**si:dkey-46g23.2 Alpha-2-macroglobulin-like protein 1 in Danio rerio [E7FFZ3]**

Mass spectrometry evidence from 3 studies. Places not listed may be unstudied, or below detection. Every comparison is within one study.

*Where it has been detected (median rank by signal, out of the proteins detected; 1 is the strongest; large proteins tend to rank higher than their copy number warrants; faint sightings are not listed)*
embryo | #830 of 7700 (1 study)
larva | #2000 of 6000 (1 study)
larval trunk | #2200 of 6800 (1 study)